Hsf2 Heat shock factor protein 2, Mus musculus

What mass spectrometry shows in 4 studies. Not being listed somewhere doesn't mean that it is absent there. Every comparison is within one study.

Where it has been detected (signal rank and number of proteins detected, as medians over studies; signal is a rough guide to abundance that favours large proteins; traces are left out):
- CD8+ T cells: rank 3700 of 6400 (2 studies, 3600 to 3900)
- posterior presomitic mesoderm: rank 4700 of 7400 (1 study)
- somites: rank 4900 of 7500 (1 study)
- anterior presomitic mesoderm: rank 5100 of 7500 (1 study)

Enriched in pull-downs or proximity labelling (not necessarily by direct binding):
- anti-PRDM9 antibody IP vs rabbit serum mock IP — immunoprecipitates from nuclear extracts of mouse testis — quantified only in anti-PRDM9 IP (n=3)